== Caenorhabditis elegans CELE_Y71G12B.10 hydroxymethylglutaryl-CoA lyase ==

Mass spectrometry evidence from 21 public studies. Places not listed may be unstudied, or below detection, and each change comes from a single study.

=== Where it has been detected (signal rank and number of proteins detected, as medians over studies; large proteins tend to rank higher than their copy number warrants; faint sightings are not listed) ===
  dauer larva; #940 of 3100 (1 study)
  whole animal; #1200 of 4700 (4 studies, 970 to 1400)
  young adult; #1300 of 5200 (2 studies, 1100 to 1400)
  whole organism; #1300 of 4100 (6 studies, 970 to 1700)
  larva; #1200 of 3300 (1 study)
  intestine; #1100 of 2100 (1 study)
  whole body; #1800 of 5100 (5 studies, 790 to 2200)
  gonad; #1300 of 2500 (1 study)

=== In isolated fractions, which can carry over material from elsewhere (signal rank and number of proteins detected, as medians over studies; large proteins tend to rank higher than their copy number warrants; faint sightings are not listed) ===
  whole-animal lysate, insoluble fraction; #610 of 2700 (1 study)
  whole-animal lysate, soluble fraction; #900 of 4000 (1 study)

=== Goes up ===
  insoluble fraction of lysate from non-synchronized hsp-17 deletion Caenorhabditis elegans heated at 37 °C; added Sip1 vs no added chaperone: 1.6-fold (n=4)

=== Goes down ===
  insoluble protein aggregates from Caenorhabditis elegans; day 6 vs day 0, wild type: 2-fold (n=3)